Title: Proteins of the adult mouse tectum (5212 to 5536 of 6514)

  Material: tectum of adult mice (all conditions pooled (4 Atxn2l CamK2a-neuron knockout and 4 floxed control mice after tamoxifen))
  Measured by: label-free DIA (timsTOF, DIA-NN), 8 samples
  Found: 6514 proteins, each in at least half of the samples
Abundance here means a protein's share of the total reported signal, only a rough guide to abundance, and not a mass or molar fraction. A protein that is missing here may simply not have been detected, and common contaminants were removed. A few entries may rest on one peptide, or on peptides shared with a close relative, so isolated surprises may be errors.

SEMA4D: 7.1 ppm; SLITRK5: 7.1 ppm; POGZ: 7.1 ppm; SPG21: 7.1 ppm; ARHGEF10L: 7.1 ppm; VEGFA: 7.1 ppm; CIC: 7.1 ppm; NYAP1: 7.1 ppm; GTF3C2: 7.1 ppm; OSBPL3: 7.1 ppm; RBMS1: 7.1 ppm; RAVER1: 7.1 ppm; ERAP1: 7.1 ppm; DDX47: 7.1 ppm; CACUL1: 7 ppm; TTC8: 7 ppm; POLR2D: 7 ppm; CDK13: 7 ppm; RIC8A: 7 ppm; MARCHF6: 7 ppm; WASHC3: 7 ppm; LSS: 7 ppm; NKAP: 7 ppm; CPSF1: 7 ppm; SLC9A5: 7 ppm.
SDF4: 7 ppm; MLLT6: 7 ppm; KANK4: 7 ppm; DPH1: 7 ppm; LRRC75A: 7 ppm; ANKRD52: 7 ppm; PTPDC1: 7 ppm; NCOR2: 7 ppm; USP20: 7 ppm; IGKV4-1: 7 ppm; RNF31: 7 ppm; SULF2: 6.9 ppm; MSH6: 6.9 ppm; MRPS24: 6.9 ppm; ADA: 6.9 ppm; STX2: 6.9 ppm; KEAP1: 6.9 ppm; RING1: 6.9 ppm; LMCD1: 6.9 ppm; ELOA: 6.9 ppm; SCD: 6.9 ppm; MATK: 6.9 ppm; UBA52: 6.9 ppm; CHDH: 6.9 ppm; ARSA: 6.9 ppm.
FCHSD1: 6.9 ppm; T200C protein (Tmem200c) from Brachypodius melanocephalos: 6.9 ppm; HHATL: 6.9 ppm; PTBP3: 6.9 ppm; CDH20: 6.9 ppm; MEPCE: 6.8 ppm; METTL14: 6.8 ppm; CDK7: 6.8 ppm; ALKBH3: 6.8 ppm; RALGPS2: 6.8 ppm; NEK1: 6.8 ppm; DHCR7: 6.8 ppm; PRMT2: 6.8 ppm; MAP3K20: 6.8 ppm; ABCA8: 6.8 ppm; YIPF3: 6.8 ppm; USP22: 6.8 ppm; GRWD1: 6.8 ppm; SMG6: 6.8 ppm; PRKAG2: 6.8 ppm; Coiled-coil domain containing 184 (Ccdc184) from Nannospalax galili: 6.8 ppm; GABRD: 6.8 ppm; BLOC1S2: 6.8 ppm; ABCG1: 6.8 ppm; SP3: 6.8 ppm.
NUAK1: 6.8 ppm; CELF6: 6.8 ppm; DUSP23: 6.8 ppm; MEN1: 6.8 ppm; SUGP1: 6.8 ppm; TXLNG: 6.8 ppm; PANX1: 6.8 ppm; SLC12A4: 6.8 ppm; ENTPD2: 6.8 ppm; DGCR8: 6.8 ppm; C12orf29: 6.7 ppm; GPR107: 6.7 ppm; C1orf50: 6.7 ppm; BBS7: 6.7 ppm; TUT7: 6.7 ppm; UBE2Q2: 6.7 ppm; CPSF4: 6.7 ppm; CAMTA1: 6.7 ppm; ANKRD50: 6.7 ppm; ULK2: 6.7 ppm; GPC3: 6.7 ppm; ATP11B: 6.7 ppm; DIPK2A: 6.7 ppm; SETD2: 6.7 ppm; PPP2R1B: 6.7 ppm.
RAI1: 6.7 ppm; MRGPRF: 6.7 ppm; POGLUT3: 6.7 ppm; LMO3: 6.7 ppm; OTUD4: 6.7 ppm; TIMP3: 6.7 ppm; MCUB: 6.7 ppm; SMG8: 6.6 ppm; MPPED2: 6.6 ppm; SCRN2: 6.6 ppm; SYNPR: 6.6 ppm; DOCK2: 6.6 ppm; IPO8: 6.6 ppm; CACNA1G: 6.6 ppm; BRD2: 6.6 ppm; HARS2: 6.6 ppm; FDFT1: 6.6 ppm; PHF2: 6.6 ppm; CDK5RAP3: 6.6 ppm; DESI2: 6.6 ppm; DYSF: 6.6 ppm; AARSD1: 6.6 ppm; EEPD1: 6.6 ppm; SNRPA: 6.6 ppm; IFT172: 6.6 ppm.
TAF6: 6.6 ppm; ABCD1: 6.6 ppm; BBS9: 6.5 ppm; GPATCH8: 6.5 ppm; SLC25A35: 6.5 ppm; PPP1R17: 6.5 ppm; GALNT1: 6.5 ppm; FGGY: 6.5 ppm; BMS1: 6.5 ppm; WDR17: 6.5 ppm; EMC8: 6.5 ppm; FOCAD: 6.5 ppm; FOXJ3: 6.5 ppm; GORAB: 6.5 ppm; GEMIN8: 6.5 ppm; COQ5: 6.5 ppm; ITGB3: 6.5 ppm; ANO4: 6.5 ppm; RTF2: 6.4 ppm; CDKAL1: 6.4 ppm; SNX11: 6.4 ppm; GCA: 6.4 ppm; DCAF6: 6.4 ppm; BMAL1: 6.4 ppm; CRHBP: 6.4 ppm.
MYO5B: 6.4 ppm; ARHGAP22: 6.4 ppm; NFXL1: 6.4 ppm; NAP1L5: 6.4 ppm; LRRTM3: 6.4 ppm; GLRX2: 6.4 ppm; RBMS3: 6.4 ppm; ZHX3: 6.4 ppm; NRP2: 6.4 ppm; PHYHD1: 6.3 ppm; SLC5A3: 6.3 ppm; SIK2: 6.3 ppm; MANEAL: 6.3 ppm; MINDY1: 6.3 ppm; TTLL1: 6.3 ppm; MARS2: 6.3 ppm; EXOSC8: 6.3 ppm; RPGR: 6.3 ppm; PTPRK: 6.3 ppm; LTN1: 6.3 ppm; UXS1: 6.3 ppm; ATG13: 6.3 ppm; ATP2A3: 6.3 ppm; UNC5D: 6.3 ppm; ING4: 6.3 ppm.
TTC4: 6.3 ppm; RPS6KA4: 6.3 ppm; GDPD5: 6.3 ppm; SLC4A7: 6.2 ppm; EMC4: 6.2 ppm; TECPR2: 6.2 ppm; FBXO28: 6.2 ppm; CHEK1: 6.2 ppm; FAT3: 6.2 ppm; EPHB1: 6.2 ppm; PLCXD2: 6.2 ppm; DPH5: 6.2 ppm; RHOJ: 6.2 ppm; FOXO3: 6.2 ppm; NFYC: 6.2 ppm; SNX29: 6.2 ppm; CLIP4: 6.2 ppm; NECTIN3: 6.2 ppm; DOP1A: 6.2 ppm; GALNT2: 6.2 ppm; MORC2: 6.1 ppm; NGLY1: 6.1 ppm; WIPF3: 6.1 ppm; Transmembrane protein 266 (TMEM266) from Anas platyrhynchos: 6.1 ppm; ZC3H12B: 6.1 ppm.
ANKLE2: 6.1 ppm; PPP1R37: 6.1 ppm; CETN3: 6.1 ppm; NR2C2: 6.1 ppm; CNTN5: 6.1 ppm; ZFAND3: 6.1 ppm; FER: 6.1 ppm; KIRREL3: 6.1 ppm; COMMD5: 6.1 ppm; ARAP1: 6.1 ppm; CLPTM1L: 6.1 ppm; KCNB2: 6.1 ppm; UTP18: 6.1 ppm; ST7: 6.1 ppm; NFIX: 6.1 ppm; FRMPD4: 6.1 ppm; DTYMK: 6.1 ppm; LRIG1: 6.1 ppm; ARHGAP18: 6.1 ppm; C1orf52: 6.1 ppm; PPWD1: 6.1 ppm; DCX: 6.1 ppm; LPAR1: 6 ppm; TYRO3: 6 ppm; CLVS2: 6 ppm.
PLA2G4A: 6 ppm; RELA: 6 ppm; RPL7L1: 6 ppm; KCTD13: 6 ppm; CC2D2A: 6 ppm; SLC25A29: 6 ppm; BANP: 6 ppm; GCSH: 6 ppm; SHH: 6 ppm; PTP4A2: 5.9 ppm; SP2: 5.9 ppm; INTS6: 5.9 ppm; PDLIM4: 5.9 ppm; NIPBL: 5.9 ppm; IGHV1-45: 5.9 ppm; SLITRK2: 5.9 ppm; COL12A1: 5.9 ppm; ZNF787: 5.9 ppm; DLC1: 5.9 ppm; SLIT2: 5.9 ppm; CSMD2: 5.9 ppm; JMJD6: 5.9 ppm; GTF2A1: 5.9 ppm; NCOR1: 5.9 ppm; AFAP1L2: 5.9 ppm.
CGGBP1: 5.9 ppm; ATXN1: 5.8 ppm; MED17: 5.8 ppm; RBM15: 5.8 ppm; CNIH1: 5.8 ppm; RADIL: 5.8 ppm; BYSL: 5.8 ppm; MIB2: 5.8 ppm; MPHOSPH10: 5.8 ppm; DIMT1: 5.8 ppm; PDE4DIP: 5.8 ppm; MEGF9: 5.8 ppm; NASP: 5.8 ppm; LONP2: 5.8 ppm; TGFBRAP1: 5.8 ppm; DIS3: 5.8 ppm; NOB1: 5.8 ppm; THUMPD3: 5.8 ppm; MME: 5.8 ppm; CELF3: 5.8 ppm; AMOTL2: 5.8 ppm; LPCAT1: 5.8 ppm; ZFPM2: 5.8 ppm; SRF: 5.8 ppm; HYCC1: 5.8 ppm.
SLC6A7: 5.8 ppm; TSPYL5: 5.7 ppm; MRTFA: 5.7 ppm; MYL12B: 5.7 ppm; ZFPL1: 5.7 ppm; ANAPC13: 5.7 ppm; ATP11C: 5.7 ppm; LRRN2: 5.7 ppm; WASF2: 5.7 ppm; PLEKHF2: 5.7 ppm; TRABD: 5.7 ppm; MACO1: 5.7 ppm; PLPPR2: 5.7 ppm; PHAF1: 5.7 ppm; GALE: 5.7 ppm; SHMT1: 5.7 ppm; ACE: 5.7 ppm; THBS1: 5.7 ppm; AXIN1: 5.7 ppm; CASTOR2: 5.7 ppm; CCSER2: 5.7 ppm; LUM: 5.7 ppm; KXD1: 5.7 ppm; FXYD7: 5.6 ppm; SETDB1: 5.6 ppm.
ECE1: 5.6 ppm; PRKD1: 5.6 ppm; WDR19: 5.6 ppm; HMBOX1: 5.6 ppm; DHRS7: 5.6 ppm; SLC20A1: 5.6 ppm; USP16: 5.6 ppm; PELI1: 5.6 ppm; ARMCX2: 5.6 ppm; IQGAP2: 5.6 ppm; PLD1: 5.6 ppm; RHOF: 5.6 ppm; BRINP2: 5.6 ppm; TMEM33: 5.6 ppm; ATG9A: 5.6 ppm; MRPS10: 5.6 ppm; TCF4: 5.6 ppm; ST8SIA3: 5.6 ppm; NECTIN1: 5.5 ppm; NVL: 5.5 ppm; ZNF800: 5.5 ppm; GIGYF1: 5.5 ppm; DDX24: 5.5 ppm; UNC13B: 5.5 ppm; UQCR10: 5.5 ppm.